**Gallus gallus VTN, Vitronectin**

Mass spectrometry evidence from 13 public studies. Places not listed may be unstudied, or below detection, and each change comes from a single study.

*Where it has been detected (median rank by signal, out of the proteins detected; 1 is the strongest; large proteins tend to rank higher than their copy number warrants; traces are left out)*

* blood plasma [#18 of 410 (2 studies, 17 to 19)]
* egg yolk [#15 of 58 (1 study)]
* liver [#440 of 5300 (1 study)]
* breast muscle [#170 of 400 (1 study)]
* midbrain [#850 of 5800 (1 study)]
* bursa of Fabricius (Gallus gallus with Reticuloendotheliosis virus) [#1000 of 5600 (1 study)]
* DT40 cells [#1300 of 5100 (2 studies, 1100 to 1600)]
* brain [#1600 of 6300 (1 study)]

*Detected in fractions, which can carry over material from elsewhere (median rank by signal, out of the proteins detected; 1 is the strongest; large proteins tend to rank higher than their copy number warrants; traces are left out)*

* egg yolk, extracellular vesicles [#28 of 290 (2 studies, 19 to 37)]
* DT40 cells, chromatin [#490 of 4200 (1 study)]

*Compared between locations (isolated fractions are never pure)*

* Gallus gallus embryo cells; migrasomes (collagen) vs cell body: 3.6x higher (n=3)